## Plasmodium falciparum PF3D7_0410600 Hsp70 nucleotide exchange factor FES1 [Q9U0I2]

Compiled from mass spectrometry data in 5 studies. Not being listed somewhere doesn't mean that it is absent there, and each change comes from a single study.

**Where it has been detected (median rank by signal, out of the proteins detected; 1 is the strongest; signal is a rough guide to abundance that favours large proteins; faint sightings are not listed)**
stage V gametocytes	no. 380 of 2300 (1 study)
asexual blood stage (Plasmodium falciparum with Homo sapiens)	no. 1100 of 5900 (1 study)
cultured cells (Plasmodium falciparum with Homo sapiens)	no. 790 of 2500 (1 study)
cultured cells	no. 1000 of 3800 (2 studies, 880 to 1200)
gametocytes	no. 1400 of 4300 (1 study)